**Homo sapiens Peptidyl-prolyl cis-trans isomerase-like 4 (PPIL4) [Q8WUA2] (entries 1 to 210 of 630)**

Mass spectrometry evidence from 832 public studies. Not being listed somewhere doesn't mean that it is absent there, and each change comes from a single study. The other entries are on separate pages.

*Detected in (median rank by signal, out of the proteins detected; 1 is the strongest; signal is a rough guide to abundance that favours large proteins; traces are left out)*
- embryoid bodies — rank 630 of 7200 (1 study)
- Flp-In T-REx 293 cells — rank 830 of 8300 (1 study)
- NCI-H1568 cells — rank 950 of 7200 (1 study)
- cervical squamous cell carcinoma cells — rank 940 of 6300 (1 study)
- SNU-C5 cells (Homo sapiens with Escherichia coli) — rank 1200 of 9100 (1 study)
- SNU-C5 cells — rank 1200 of 8000 (1 study)
- Burkitt lymphoma tumor — rank 980 of 4900 (1 study)
- NCI-H292 cells — rank 1100 of 6000 (1 study)
- KBM-7 cells — rank 1400 of 7500 (1 study)
- KM12L4a cells — rank 1200 of 5600 (1 study)
- IMR-90 cells — rank 1400 of 7500 (1 study)
- low-grade serous ovarian cancer cells — rank 920 of 3400 (1 study)
- Hs 578T cells — rank 1200 of 5500 (1 study)
- KM12 cells — rank 1200 of 5500 (2 studies, 1000 to 1400)
- stem cell-derived cardiomyocyte aggregates — rank 1000 of 4000 (1 study)
- TIG-3 cells — rank 1300 of 6700 (1 study)
- MD55A3 cells — rank 1500 of 7700 (1 study)
- GP2d cells — rank 1300 of 6200 (1 study)
- colon cancer cells — rank 1300 of 6100 (1 study)
- 1BR3-hTERT cells — rank 1500 of 7400 (1 study)
- NALM-6 cells — rank 1500 of 8100 (1 study)
- lung microvascular endothelial cells — rank 1200 of 4600 (1 study)
- HCT-15 cells — rank 1300 of 5400 (1 study)
- SK-BR-3 cells — rank 1300 of 5700 (2 studies, 750 to 1900)
- foreskin fibroblasts — rank 1500 of 7200 (1 study)
- KM12SM cells — rank 1500 of 6700 (1 study)
- iPSC-derived neural cells — rank 1600 of 8300 (1 study)
- BeWo b30 cells — rank 1100 of 4000 (1 study)
- fibroblasts (Homo sapiens with Human betaherpesvirus 5) — rank 1600 of 6900 (1 study)
- myotubes — rank 1300 of 4800 (1 study)
- OCI-Ly1 cells — rank 1700 of 7900 (1 study)
- Flp-In 293 cells — rank 1700 of 7700 (1 study)
- KM12C cells — rank 1600 of 6800 (1 study)
- HK-2 cells — rank 1300 of 4600 (2 studies, 430 to 2200)
- HEK293 cells — rank 1600 of 6000 (47 studies, middle half 1400 to 2000)
- RC-K8 cells — rank 1800 of 7800 (1 study)
- T-REx-293 cells — rank 1700 of 7100 (2 studies, 1300 to 2100)
- stem cell-derived cerebral organoids — rank 1500 of 5600 (1 study)
- HK-2 cells (Homo sapiens with Severe acute respiratory syndrome coronavirus 2) — rank 1400 of 4300 (1 study)
- neural stem cells — rank 1900 of 8400 (2 studies, 1700 to 2100)
- HEL cells — rank 1600 of 5500 (1 study)
- SW480 and SW620 cells — rank 1300 of 3700 (1 study)
- U1 cells (Homo sapiens with Human immunodeficiency virus 1) — rank 1700 of 6400 (1 study)
- HFFF-TERT fibroblasts (Homo sapiens with human cytomegalovirus) — rank 1600 of 5800 (1 study)
- cultured breast cell line — rank 1800 of 6900 (1 study)
- BT-549 cells — rank 1800 of 7000 (3 studies, 1600 to 1900)
- HFFF-TERT fibroblasts (Homo sapiens with Human betaherpesvirus 5) — rank 1800 of 7000 (2 studies, 1400 to 2200)
- AC16 cells (Homo sapiens with Severe acute respiratory syndrome coronavirus 2) — rank 1400 of 4400 (1 study)
- HAP1 cells — rank 1800 of 7000 (12 studies, middle half 1700 to 2600)
- OV81.2 cells — rank 1800 of 7200 (1 study)
- SW620 cells — rank 1800 of 6500 (5 studies, 1300 to 2300)
- H9 embryonic stem cells — rank 1500 of 4600 (1 study)
- HL-60 cells — rank 1700 of 5700 (3 studies, 920 to 2600)
- GSC456 glioblastoma stem cells — rank 1800 of 7000 (1 study)
- U-87 MG cells — rank 2000 of 7900 (2 studies, 1700 to 2200)
- fibroblasts (Homo sapiens with Murine respirovirus) — rank 1900 of 7300 (1 study)
- mobilized peripheral blood CD34+ cells — rank 2000 of 8300 (1 study)
- Ewing sarcoma xenograft tumors (Homo sapiens with Mus musculus) — rank 1700 of 5600 (1 study)
- iPSC-derived cardiac cells — rank 1800 of 6800 (1 study)
- KYSE-270 cells — rank 2000 of 8300 (1 study)
- HaCaT cells (Homo sapiens with Human alphaherpesvirus 1) — rank 1700 of 5800 (1 study)
- CHME3 cells — rank 1400 of 3800 (1 study)
- MOLT-4 cells — rank 1700 of 5600 (2 studies, 1300 to 2100)
- MelJuSo cells — rank 1600 of 5000 (2 studies, 940 to 2300)
- A673 cells — rank 1800 of 5900 (2 studies, 1600 to 2000)
- Expi293F cells — rank 1300 of 3400 (1 study)
- UT-7 cells — rank 1800 of 5900 (1 study)
- NCI-H660 cells — rank 2200 of 9500 (1 study)
- K562 cells — rank 1800 of 6200 (20 studies, middle half 1600 to 2100)
- RKO cells — rank 1700 of 5200 (9 studies, middle half 1600 to 1800)
- ES-2 cells — rank 1600 of 4800 (1 study)
- VCaP cells — rank 1800 of 6300 (2 studies, 1800 to 1900)
- SNU-423 cells — rank 1900 of 6600 (1 study)
- HEK293T cells — rank 1700 of 5400 (43 studies, middle half 1400 to 2100)
- IGROV1 cells — rank 1700 of 5200 (1 study)
- SiHa cells (Homo sapiens with Human papillomavirus type 16) — rank 1500 of 3900 (1 study)
- GAMG cells — rank 2000 of 7000 (2 studies, 1900 to 2000)
- 1411H cells — rank 1100 of 2100 (1 study)
- P12-ICHIKAWA cells — rank 1400 of 3300 (1 study)
- HEK293 Flp-In cells — rank 2200 of 8400 (1 study)
- pluripotent stem cells — rank 1800 of 5600 (1 study)
- embryonic stem cells — rank 2000 of 7200 (5 studies, 1600 to 2900)
- NT2-D1 cells — rank 1700 of 4800 (1 study)
- telencephalic organoids — rank 1800 of 5900 (1 study)
- lymphoma cell lines — rank 2300 of 9100 (1 study)
- SU.86.86 cells — rank 2100 of 7900 (1 study)
- NB1 cells — rank 2200 of 8300 (2 studies, 2000 to 2400)
- Hep3B2.1-7 cells — rank 2000 of 6600 (1 study)
- RS4;11 cells — rank 1900 of 5800 (1 study)
- trophectoderm-like cells — rank 2300 of 8600 (1 study)
- 293T cells (Homo sapiens with Severe acute respiratory syndrome coronavirus 2) — rank 2100 of 7600 (1 study)
- HMC3 cells — rank 2200 of 8100 (2 studies)
- ARPE-19 cells — rank 2200 of 8300 (1 study)
- SaOS-2 cells — rank 1800 of 5400 (2 studies, 960 to 2700)
- iPS cells — rank 1600 of 4300 (3 studies, 1500 to 2100)
- kidney tubular epithelial cells — rank 2400 of 9200 (1 study)
- HUVEC-CS cells — rank 1900 of 5900 (1 study)
- Huh7 cells (Homo sapiens with SARS coronavirus) — rank 2000 of 6500 (1 study)
- Jurkat cells — rank 2000 of 6500 (15 studies, middle half 1700 to 2500)
- iPSC-derived midbrain progenitor cells — rank 2100 of 6700 (1 study)
- induced pluripotent stem cells — rank 2200 of 7700 (15 studies, middle half 1800 to 2600)
- HCT116 cells — rank 1900 of 5400 (32 studies, middle half 1700 to 2100)
- NLF cells — rank 1500 of 3600 (1 study)
- THP-1 cells — rank 2000 of 5900 (13 studies, middle half 1600 to 2300)
- U937 cells — rank 1900 of 5400 (6 studies, 1400 to 2400)
- PSN1 cells — rank 2400 of 8900 (1 study)
- bone marrow plasma cells — rank 2000 of 5900 (1 study)
- iPSC-derived cardiomyocyte differentiation culture — rank 1700 of 4400 (1 study)
- fibroblasts (Homo sapiens with human cytomegalovirus) — rank 2100 of 6600 (1 study)
- leukemic stem/progenitor cells — rank 2300 of 7800 (1 study)
- MKL-1 cells (Homo sapiens with Merkel cell polyomavirus) — rank 1600 of 3900 (1 study)
- CHP-212 cells — rank 1100 of 1900 (1 study)
- N/TERT-1 keratinocytes — rank 2200 of 6900 (1 study)
- iPSC-derived neuronal cells — rank 2300 of 7600 (1 study)
- MOLM-13 cells — rank 2300 of 7600 (2 studies, 2200 to 2300)
- JHOC-5 cells — rank 2200 of 6900 (2 studies, 1600 to 2700)
- 1321N1 cells — rank 2700 of 11000 (1 study)
- SK-MEL-28 cells — rank 2700 of 11000 (1 study)
- BLM cells — rank 2300 of 7700 (1 study)
- mesenchymal stem cells — rank 2200 of 6900 (2 studies)
- T24 cells — rank 2300 of 7700 (2 studies, 1900 to 2800)
- choroid plexus organoids — rank 2100 of 6300 (1 study)
- MM6 cells — rank 2000 of 5900 (1 study)
- LS180 cells — rank 2800 of 11000 (1 study)
- THP-1 macrophages (Homo sapiens with Vaccinia virus) — rank 2300 of 7200 (1 study)
- OV231 cells — rank 2300 of 7200 (1 study)
- AC16 cells — rank 2200 of 6500 (2 studies, 2100 to 2200)
- colon organoids — rank 2300 of 7500 (1 study)
- LP-1 cells — rank 2400 of 8100 (1 study)
- neural progenitor cells — rank 2200 of 6500 (4 studies, 1300 to 2800)
- HMy2.C1R cells — rank 2400 of 7700 (1 study)
- HaCaT cells — rank 2300 of 7100 (4 studies, 1800 to 2700)
- induced neurons — rank 2200 of 6700 (4 studies, 1000 to 3600)
- AML cells — rank 2100 of 6000 (3 studies, 1900 to 3700)
- JeKo-1 cells — rank 2000 of 5500 (1 study)
- RPE1 cells — rank 2000 of 5100 (2 studies, 1300 to 2600)
- Mono-Mac-6 cells — rank 2100 of 6000 (1 study)
- peripheral blood leukemia cells — rank 2100 of 5600 (3 studies, 2000 to 2400)
- pancreatic cancer cells — rank 2200 of 6300 (3 studies, 1500 to 2600)
- MO3.13 cells — rank 1600 of 3200 (1 study)
- OVCAR-3 cells — rank 2600 of 8700 (2 studies, 1800 to 3400)
- SW480 cells — rank 2300 of 6900 (7 studies, 1500 to 3500)
- Huh7 cells — rank 2400 of 7300 (10 studies, middle half 2100 to 2400)
- MAST109 cells — rank 2600 of 8700 (1 study)
- naive pluripotent stem cells — rank 1800 of 4300 (1 study)
- SU-DIPGXIII cells — rank 1400 of 2600 (1 study)
- CCRF-CEM cells — rank 1700 of 3600 (1 study)
- imBMEP-A cells — rank 1700 of 3500 (1 study)
- DLD-1 cells — rank 1800 of 4200 (8 studies, middle half 1600 to 2200)
- 293T cells — rank 2100 of 5400 (2 studies, 2000 to 2200)
- CD34+ hematopoietic stem/progenitor cells — rank 2300 of 7000 (1 study)
- AsPC-1 cells — rank 2100 of 5300 (2 studies, 2000 to 2100)
- EA.hy926 cells — rank 2500 of 7900 (2 studies, 1900 to 3100)
- skin-derived mast cells — rank 1800 of 4100 (1 study)
- SW48 cells — rank 1600 of 3400 (1 study)
- Mast97 cells — rank 2600 of 8700 (1 study)
- A549-ACE2 cells — rank 2100 of 5700 (2 studies, 1400 to 2900)
- CD4+CCR6+ T cells — rank 2000 of 5000 (1 study)
- SK-MEL-239 cells — rank 1900 of 4700 (1 study)
- PNT1A cells — rank 2100 of 5300 (1 study)
- SUM159PT cells — rank 2100 of 5600 (5 studies, 2000 to 2400)
- OE33 cells — rank 1900 of 4600 (2 studies, 1800 to 2100)
- LNCaP cells — rank 2300 of 6300 (5 studies, 1700 to 3200)
- ME-1 cells — rank 2200 of 5800 (1 study)
- HEL92.1.7 cells — rank 2200 of 5800 (1 study)
- Huh7 cells (Homo sapiens with Severe acute respiratory syndrome coronavirus 2) — rank 2200 of 5900 (2 studies, 1600 to 2800)
- AMO-1 cells — rank 2100 of 5300 (1 study)
- LM2 cells — rank 2500 of 7400 (1 study)
- WM239A cells — rank 2400 of 7200 (1 study)
- BJ-5ta cells — rank 2300 of 6400 (1 study)
- medulloblastoma — rank 2500 of 7700 (2 studies, 2200 to 2900)
- PeTa cells — rank 1800 of 3700 (1 study)
- prostate cancer cells — rank 2400 of 7100 (3 studies, 1300 to 3000)
- OVCAR-8 cells — rank 2300 of 6300 (2 studies, 1500 to 3100)
- THP-1 macrophages — rank 2200 of 5500 (6 studies, 1800 to 3100)
- HepG2 cells — rank 2300 of 6000 (20 studies, middle half 1800 to 2500)
- HEK293A cells — rank 1900 of 4400 (1 study)
- Ishikawa cells — rank 2100 of 5400 (2 studies, 1800 to 2500)
- A375 cells — rank 2300 of 6000 (13 studies, middle half 2000 to 2700)
- WaGa cells (Homo sapiens with Merkel cell polyomavirus) — rank 1900 of 4200 (1 study)
- VL-17A cells — rank 2300 of 6100 (1 study)
- SW1990 cells — rank 2500 of 7000 (1 study)
- NCI-H1650 cells — rank 1700 of 3300 (1 study)
- HEK293T cells (Homo sapiens with Severe acute respiratory syndrome coronavirus 2) — rank 2100 of 5200 (1 study)
- iPSC-derived cardiomyocytes — rank 2300 of 6100 (4 studies, 1300 to 2800)
- myocardium — rank 2300 of 6000 (1 study)
- mammary xenograft tumor (Homo sapiens with Mus musculus) — rank 2700 of 8100 (1 study)
- naive T cells — rank 2200 of 5400 (1 study)
- cerebral organoids — rank 2400 of 6800 (5 studies, 1400 to 3500)
- 22Rv1 cells — rank 2100 of 5200 (7 studies, 920 to 3400)
- MDA-MB-231-LM2 cells — rank 2200 of 5600 (1 study)
- NCI-H1975 cells — rank 2700 of 7900 (1 study)
- OPM-2 cells — rank 2700 of 8100 (1 study)
- VM-Cub-1 cells — rank 1500 of 2400 (1 study)
- A375R cells — rank 2200 of 5600 (1 study)
- A549-ACE2 cells (Homo sapiens with Severe acute respiratory syndrome coronavirus 2) — rank 2300 of 5700 (2 studies, 1400 to 3200)
- MEL202 R625G-DEG cells — rank 2700 of 7900 (1 study)
- K029A cells — rank 2400 of 6600 (1 study)
- iPSC-derived cortical neurons — rank 2200 of 5500 (2 studies, 1400 to 3000)
- A431 cells — rank 2700 of 8000 (2 studies, 2400 to 3000)
- triple-negative breast cancer cells — rank 1400 of 2300 (1 study)
- PL-21 cells — rank 2300 of 5700 (1 study)
- Huh7 cells (Homo sapiens with MERS coronavirus) — rank 2500 of 6900 (1 study)
- U251 cells — rank 2200 of 5400 (3 studies, 1900 to 2900)
- MIA PaCa-2 cells — rank 2400 of 6100 (9 studies, middle half 1800 to 2600)
- OCI-AML5 cells — rank 2300 of 5900 (1 study)
- SEM cells — rank 2700 of 8100 (1 study)
- LUHMES cells — rank 2100 of 4700 (2 studies, 1900 to 2300)
- head and neck squamous cell carcinoma tumor — rank 2900 of 9200 (1 study)
- SK-N-BE(2) cells (Homo sapiens with Human alphaherpesvirus 3) — rank 2300 of 5600 (1 study)